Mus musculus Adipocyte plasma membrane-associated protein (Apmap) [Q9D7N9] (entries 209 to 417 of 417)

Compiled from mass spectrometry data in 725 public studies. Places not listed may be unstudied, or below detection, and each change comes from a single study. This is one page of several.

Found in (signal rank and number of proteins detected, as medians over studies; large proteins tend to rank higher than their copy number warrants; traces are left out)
• RAW264.7 cells  #1700 of 4900 (5 studies, 600 to 2200)
• BV-2 cells  #1900 of 6200 (3 studies, 1300 to 2000)
• cecal submucosal edema  #1100 of 2100 (1 study)
• colon (Mus musculus with Citrobacter rodentium)  #1700 of 4700 (1 study)
• primary hepatocytes  #1700 of 4900 (2 studies, 900 to 2600)
• femur  #2000 of 6200 (1 study)
• NIH-3T3 cells  #1900 of 5800 (4 studies, 1600 to 2400)
• embryonic fibroblasts  #2000 of 6400 (20 studies, middle half 1500 to 2400)
• intestinal organoids  #1700 of 4600 (3 studies, 1600 to 1700)
• abscess interface (Mus musculus with Staphylococcus aureus)  #1200 of 2200 (1 study)
• small intestine  #2000 of 6000 (2 studies, 1700 to 2200)
• MII oocytes  #1800 of 5200 (2 studies, 1700 to 2000)
• triceps brachii muscle  #1100 of 2000 (1 study)
• bEnd.3 cells  #1800 of 5300 (2 studies, 1700 to 2000)
• testis  #1900 of 5500 (8 studies, middle half 1600 to 2100)
• cytotoxic T cells  #2100 of 6600 (5 studies, 2000 to 2400)
• Ba/F3 cells  #1800 of 4900 (3 studies, 1700 to 1800)
• pre-B cells  #1400 of 3100 (1 study)
• spinal cord  #1500 of 3300 (5 studies, 1300 to 1900)
• blastocyst  #1700 of 4400 (3 studies, 880 to 2700)
• mIMCD-3 cells  #1800 of 5100 (2 studies, 1500 to 2200)
• intestine  #2000 of 6000 (4 studies, 500 to 3900)
• cortex  #1700 of 4200 (3 studies, 560 to 1800)
• pancreatic cancer organoids  #1900 of 5100 (1 study)
• pancreatic epithelial cells  #1900 of 5400 (1 study)
• Y1 cells  #1500 of 3400 (1 study)
• cortical neurons (Mus musculus with West Nile virus)  #1800 of 4800 (1 study)
• bone marrow inflammatory monocytes  #2200 of 6700 (1 study)
• forepaw  #1600 of 3500 (1 study)
• hippocampal CA pyramidal cell layer  #1700 of 3800 (1 study)
• MEF cells  #2000 of 5100 (1 study)
• AML12 cells  #1800 of 4100 (3 studies, 1700 to 1800)
• induced regulatory T cells  #1700 of 3800 (1 study)
• monocytic MDSCs  #1200 of 1900 (1 study)
• bone marrow-derived dendritic cells (Mus musculus with Murine coronavirus)  #1400 of 2600 (1 study)
• midbrain  #2100 of 5100 (1 study)
• spermatogonia  #2500 of 7300 (1 study)
• LLC cells  #2200 of 5500 (1 study)
• dentate gyrus granule cell layer  #1800 of 3700 (1 study)
• pancreatic cancer cells  #2500 of 7100 (1 study)
• mammary xenograft tumor (Homo sapiens with Mus musculus)  #2700 of 8100 (1 study)
• reprogrammed hepatocytes  #1800 of 3800 (1 study)
• cerebral microvessels  #1400 of 2300 (1 study)
• C2C12 myotubes  #1800 of 3800 (3 studies, 1500 to 2300)
• cancer-associated fibroblasts  #2200 of 5500 (1 study)
• KPK cells  #1800 of 3700 (1 study)
• CLU177 cells  #2000 of 4100 (1 study)
• E0771 cells  #2400 of 6000 (1 study)
• MPC3 cells  #1500 of 2500 (1 study)
• round spermatids  #2400 of 6100 (2 studies)
• Th2 cells  #2600 of 7200 (2 studies, 2300 to 2900)
• cortical GFP-negative cells  #2000 of 3900 (2 studies, 1500 to 2400)
• embryonic cerebral cortex  #2500 of 6200 (2 studies, 2400 to 2700)
• bone marrow-derived dendritic cells  #1700 of 2900 (2 studies, 1500 to 2000)
• bone marrow pro/pre-B cells  #2100 of 4200 (1 study)
• preMegE bone marrow progenitors  #2100 of 4200 (1 study)
• MutuDC cells  #2700 of 6400 (1 study)
• Paneth cells (Mus musculus with Salmonella enterica)  #2300 of 4600 (1 study)
• T-cell blasts  #2200 of 4100 (1 study)
• saliva  #1800 of 2700 (1 study)
• preCFU-E bone marrow progenitors  #2300 of 4400 (1 study)
• head  #2600 of 5800 (1 study)
• pluripotent stem cells  #3000 of 7000 (1 study)
• calvarial osteoblasts  #2500 of 4800 (1 study)
• full-grown oocytes  #2300 of 4200 (1 study)
• anterior presomitic mesoderm  #3200 of 7500 (1 study)
• Paneth cells  #2500 of 4600 (1 study)
• osteoclasts  #2200 of 3400 (1 study)
• 3T3-L1 adipocytes  #2100 of 3000 (1 study)
• embryonic stem cells  #2800 of 5300 (19 studies, middle half 2300 to 3200)
• somites  #3300 of 7500 (1 study)
• pericytes  #2700 of 5000 (1 study)
• primary myoblasts  #2800 of 5000 (2 studies, 1900 to 3700)
• lung adenocarcinoma cells  #2900 of 5500 (1 study)
• mast cells  #3200 of 6600 (1 study)
• kidney medullary cells  #2600 of 4200 (1 study)
• activated splenocytes  #2900 of 5000 (1 study)
• posterior presomitic mesoderm  #3500 of 7400 (1 study)
• Hepa 1-6 cells  #3200 of 6100 (2 studies, 2000 to 4400)
• ML-1 cells  #3500 of 7000 (1 study)
• embryo  #3100 of 5400 (2 studies, 2900 to 3200)
• Th17 cells  #2900 of 4600 (2 studies, 1900 to 3900)
• spinal cord neural stem cells  #3300 of 5400 (1 study)
• neocortex  #3400 of 5100 (1 study)
• hippocampal graft (Homo sapiens with Mus musculus)  #4800 of 7600 (1 study)

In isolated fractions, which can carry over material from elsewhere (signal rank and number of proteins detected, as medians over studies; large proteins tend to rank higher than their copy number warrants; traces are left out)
• adipocytes, extracellular vesicles  #30 of 1800 (1 study)
• lung, extracellular vesicles  #74 of 2600 (1 study)
• kidney, integral membranes  #130 of 1700 (1 study)
• placenta, extracellular vesicles  #120 of 1200 (1 study)
• bone marrow, membranes  #380 of 8500 (1 study)
• brain, extracellular vesicles  #200 of 2100 (3 studies, 200 to 660)
• lung, integral membranes  #220 of 2200 (1 study)
• gonadal white adipocytes, culture medium  #420 of 6900 (1 study)
• skeletal muscle, integral membranes  #170 of 1100 (1 study)
• brown adipose tissue, mitochondria  #270 of 2700 (2 studies, 130 to 420)
• dental epithelium, nucleus  #250 of 2000 (1 study)
• intestine, integral membranes  #250 of 1900 (1 study)
• urinary bladder, integral membranes  #260 of 1800 (1 study)
• brown adipocytes, mitochondria  #360 of 3200 (1 study)
• spleen, integral membranes  #320 of 2200 (1 study)
• dental epithelium, cytoplasm  #200 of 790 (1 study)
• brain microvessels, microvascular fragments  #740 of 9100 (1 study)
• heart, integral membranes  #250 of 1100 (1 study)
• GT1-7 cells, light organelle pellet  #460 of 3500 (1 study)
• gastrocnemius muscle, soluble fraction  #560 of 4300 (1 study)
• kidney, extracted fraction  #450 of 2300 (1 study)
• brain, nucleus  #530 of 3100 (1 study)
• forebrain, integral membranes  #440 of 1900 (1 study)
• small intestinal epithelial cells, membranes  #820 of 6400 (1 study)
• kidney tubular epithelial cells, mitochondria  #390 of 1400 (1 study)
• J774 macrophages, light membranes  #600 of 3100 (1 study)
• mesothelial cells, membranes  #880 of 6000 (1 study)
• heart, membranes  #810 of 4900 (1 study)
• brain, membranes  #730 of 3900 (3 studies, 270 to 780)
• hippocampus, synaptosomes  #820 of 4800 (5 studies, 600 to 1400)
• hepatic stellate cells, membranes  #760 of 3900 (1 study)
• cerebral cortex, synaptosomes  #990 of 6400 (2 studies, 770 to 1200)
• GT1-7 cells, mitochondria  #730 of 3400 (1 study)
• liver, cytoplasm  #1100 of 6600 (1 study)
• heart left ventricle, soluble fraction  #810 of 3800 (1 study)
• brain, synaptic vesicles  #740 of 3100 (1 study)
• liver, mitochondria  #700 of 2700 (1 study)
• cerebral cortex, synaptoneurosomes  #1300 of 8600 (1 study)
• liver, membranes  #910 of 3400 (1 study)
• retina outer nuclear layer, outer nuclear layer  #880 of 3200 (1 study)
• primary myoblasts, cytoplasm  #1000 of 3800 (1 study)
• C2C12 cells, cytoplasm  #1400 of 6900 (1 study)
• inferior colliculus, synaptosome-enriched P2 fraction  #1200 of 4700 (1 study)
• cortical neuron soma, soma  #1400 of 5800 (1 study)
• cerebral cortex, cytosol  #1900 of 8200 (1 study)
• hippocampus, cytosol  #1900 of 7800 (1 study)
• embryonic stem cells, chromatin  #2200 of 7900 (1 study)
• striatum, synaptosomes  #2300 of 7800 (1 study)

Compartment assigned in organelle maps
• endoplasmic reticulum  cortical neurons, primary neurons
• endoplasmic reticulum and golgi apparatus  E14TG2a cells

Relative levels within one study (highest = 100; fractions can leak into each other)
• lung 100, kidney 63, spleen 15, thymus 10
• tendon 100, muscle-tendon junction 48, skeletal muscle 43
• microglia 100, cultured microglia 75, BV-2 cells 42
• gonadal adipose tissue 100, subcutaneous white adipose tissue 67, lung 19, stomach 10, down to small intestine 4
• dorsal root ganglion 100, dorsal spinal cord 86, paw skin 56, sciatic nerve 46
• fractions of neural stem cells: nucleus 100, whole 75, cytosol 21
• fractions of 4T1 cells: motile vesicles 100, 2800 g pellet 91, blebbisomes 49, large extracellular vesicles 23, down to small extracellular vesicles 4

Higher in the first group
• brain of C57BL/6J mice | 4 weeks vs 1 week of age | 1.6x (n=9)
• crude mitochondrial fraction from brown adipose tissue of adult mice | cold (6 °C) for 24 h vs thermoneutrality (30 °C) | quantified only in cold 24 h (n=3)
• crude mitochondrial fraction from brown adipose tissue of adult mice | cold (6 °C) for 3 days vs thermoneutrality (30 °C) | quantified only in cold 3 d (n=3)
• crude mitochondrial fraction from brown adipose tissue of adult mice | cold (6 °C) for 7 days vs thermoneutrality (30 °C) | quantified only in cold 7 d (n=3)
• C2C12 mouse myotubes | sorafenib vs DMSO | 1.7x (n=3)
• cultured mouse cells with mutant ZNG1 vs cultured mouse cells with wild-type ZNG1 | ZNG1 mutant vs wild type, both with Beng50 | 2.1x (n=4)
• heart of young mice | cardiac-specific Cox10 knockout vs wild type | 1.3x (n=5)
• neutrophils differentiated from mouse Hoxb8 cells for 4 days vs mouse Hoxb8 cell-derived progenitors, before differentiation | day 4 neutrophils vs day 0 progenitors, control cells | 3.7x (n=3)
• kidney of C57BL/6J mice | 4 weeks vs 1 week of age | 1.7x (n=10)
• mitochondria isolated from liver of adult C3H/HeJ mice | DEN-induced tumor vs nontumor tissue of DEN-treated mice | 1.6x (n=9)
• livers of 5-week-old HyD-LIR flox/flox mice | hepatocyte-specific HyD-LIR-Venus expression (Alb-Cre) vs HyD-LIR flox/flox control without Cre | 1.9x
• liver of female Lal-/- (lysosomal acid lipase-deficient) mice | lanifibranor (30 mg/kg, 21 days) vs vehicle | 1.8x (n=4)
• cytoplasmic fraction of livers from 3-month-old C57BL/6 mice | hepatocyte-specific Atg7 knockout vs control | 2.1x
• cytoplasmic fraction of livers from 3-month-old C57BL/6 mice | hepatocyte Atg7 knockout with p62 S351A vs control | 2.1x
• cytoplasmic fraction of livers from 3-month-old C57BL/6 mice | hepatocyte Atg7 knockout with p62 T352A vs control | 2.1x
• cultured primary mouse mast cells | IgE, IL-4 and IL-33 vs untreated | 1.7x (n=4)
• matrix vesicles isolated from extracellular matrix of MC3T3-E1 mouse osteoblast cultures | day 21 vs day 7 of osteogenic differentiation | 1.8x (n=3)
• oocyte-like cells (mini-oocytes) induced in culture from mouse embryonic stem cells vs fully grown oocytes collected from ovaries of mice | 4F mini-oocytes (day 21) vs in vivo fully grown oocytes | 2.4x (n=3)
• oocyte-like cells (mini-oocytes) induced in culture from mouse embryonic stem cells vs fully grown oocytes collected from ovaries of mice | 8F mini-oocytes (day 21) vs in vivo fully grown oocytes | 2.4x (n=3)
• islets of Langerhans from young adult mice | beta-cell Atg7 knockout vs littermate control | 1.4x (n=3)
• primary hepatocytes isolated from liver of adult male C57BL/6NTac mice and 2D-cultured vs liver of adult male C57BL/6NTac mice | 24 h 2D culture of primary hepatocytes vs whole liver | 1.9x (n=8)
• sorted male germ cells from mouse testis | zygotene vs leptotene spermatocytes | 1.7x (n=3)
• subcutaneous white adipose tissue of adult male C57BL/6 mice | high-fat diet vs control diet | 1.8x (n=6)
• subcutaneous white adipose tissue of male C57BL/6J mice | cold (5 °C) vs thermoneutral (30 °C), 3 weeks | 1.5x (n=5)
• murine T cells | hypoxia vs normoxia, wild type | 1.6x (n=4)

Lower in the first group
• 3T3-L1 adipocytes differentiated in culture | Lactobacillus reuteri lysate vs untreated, day 8 of differentiation | 2.3x (n=4)
• adipocyte-derived extracellular vesicles from epididymal white adipose tissue of male C57BL/6J mice, isolated by size-exclusion chromatography | obese vs lean mice, SEC-isolated AdEVs | 1.7x (n=4)
• primary B cells from mouse lymph nodes, activated in culture | LPS + IL-4 stimulation vs naive | 2.1x (n=3)
• splenic CD23+ B cells from mice, purified and stimulated in vitro | TLR9 ligand added vs none, in wild-type B cells stimulated with anti-IgM and anti-CD40 | 1.4x (n=4)
• splenic CD23+ B cells from mice, purified and stimulated in vitro | TLR9 ligand added vs none, in Rock1 knockout B cells stimulated with anti-IgM and anti-CD40 | 1.5x (n=4)
• B cells purified from lymph nodes of adult C57BL/6 mice | anti-IgM (40 h) vs naive | 2.2x (n=3)
• B cells purified from lymph nodes of adult C57BL/6 mice | anti-IgM + anti-CD40 (40 h) vs naive | 2.3x (n=3)
• B cells purified from lymph nodes of adult C57BL/6 mice | anti-IgM + anti-CD40 + IL-4 (40 h) vs naive | 1.6x (n=3)
• interscapular brown adipose tissue of mice | high-fat diet vs normal chow diet | 1.3x (n=4)
• CD8+ T cells from wild-type mice | CD3/CD28 stimulation for 48 h vs not stimulated, Foxk1 knockout | 1.8x (n=4)
• mouse embryonic stem cells (E14TG2a) differentiated towards epiblast-like cells | 48 h of epiblast-like cell induction vs untreated | 2.2x (n=4)
• mouse embryonic stem cells (E14TG2a) differentiated towards epiblast-like cells | 72 h of epiblast-like cell induction vs untreated | 2.8x (n=4)
• mouse E14Tg2a embryonic stem cells | serum/LIF steady state vs 2iL ground state | 1.6x (n=3)
• mouse E14Tg2a embryonic stem cells | epiblast-like stem cells (72 h) vs 2iL ground state | 1.8x (n=3)
• mouse E14Tg2a embryonic stem cells | 2iL to serum/LIF for 7 days vs 2iL | 1.9x (n=3)
• epididymal visceral white adipose tissue of mice | 4 weeks high-fat diet then 4 weeks chow vs 8 weeks regular chow | 2.1x (n=5)
• mouse embryonic stem cell-derived gastruloids | 72 h vs 0 h | 1.5x (n=3)
• immortalized mouse macrophages with CRISPR MARCKS knockout | LPS (24 h) vs untreated, in MARCKS knockout cells | 1.5x (n=3)
• kidney of adult mice | unilateral ureteral obstruction vs sham operation | 1.9x (n=5)
• SILAC heavy-labelled mouse MIN6 insulinoma cells | lean-mouse adipocyte EVs (ultracentrifugation) vs vehicle | 1.6x (n=4)
• SILAC heavy-labelled mouse MIN6 insulinoma cells | obese-mouse adipocyte EVs (ultracentrifugation) vs vehicle | 1.6x (n=4)
• naive CD4+ T cells purified from spleens of mice | 24 h activation with anti-CD3/CD28 vs resting, young mice | 1.7x (n=3)
• superior mesenteric artery of 14-week-old mice | smooth muscle-specific LRP1 knockout vs wild type | 3.4x (n=4)

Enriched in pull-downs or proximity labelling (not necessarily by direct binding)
• streptavidin enrichments from pieces of mouse liver incubated with clickable probes | probe 3ha-labelled enrichment vs no-probe control | 5.7x (n=6)
• anti-PROX1 and control IgG chromatin pull-downs from crosslinked nuclear extracts of liver of adult C57BL/6N mice | PROX1 pull-down vs control IgG | quantified only in PROX1 (n=4)
• sciatic nerve axoplasm of mice, pulled down with biotinylated RNA | B2 SINE 5' fragment RNA pull-down vs biotin-only pull-down | 3.2x (n=3)
• sciatic nerve axoplasm of mice, pulled down with biotinylated RNA | B2 SINE 3' fragment RNA pull-down vs biotin-only pull-down | 2.6x (n=3)

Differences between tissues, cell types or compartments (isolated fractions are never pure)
• extracellular vesicles from mouse 4T1 breast cancer cells | MoVes vs small EVs | 29x higher (n=3)
• extracellular vesicles from mouse 4T1 breast cancer cells | MoVes vs large EVs | 3.5x higher (n=3)
• Mus musculus brain | pericentric heterochromatin vs whole nuclei, brain | 19x lower (n=3)
• Mus musculus | brain capillary fraction vs whole brain lysate | 2.9x higher (n=4)
• Mus musculus | isolated brain endothelial cells vs full brain tissue | 2.3x higher (n=4)
• laser-capture microdissected regions of mouse small intestine | crypt region (Paneth cell-enriched) vs villi | 2.4x higher (n=3)
• Mus musculus liver | pericentric heterochromatin vs whole nuclei, liver | quantified only in liver nuclei (n=3)
• Mus musculus membranes | lung vs liver | 3.2x higher (n=3)
• Mus musculus nuclear extract | lung vs liver, ZT7 | 3.2x higher (n=3)
• mouse neural stem cells | nucleus vs cytosol | 4.3x higher (n=4)
• Mus musculus | sorted mast cells vs total peritoneal exudate cells | 3.1x higher (n=6)
• Mus musculus | outer nuclear layer vs photoreceptor segments, in control mice | 2.9x higher (n=6)
• soleus muscle of mice, dissected into parts | tendon vs central muscle | 2.3x higher (n=4)
• soleus muscle of mice, dissected into parts | tendon vs muscle-tendon junction | 1.9x higher (n=4)
• Mus musculus | thymus vs spleen | 1.7x lower (n=3)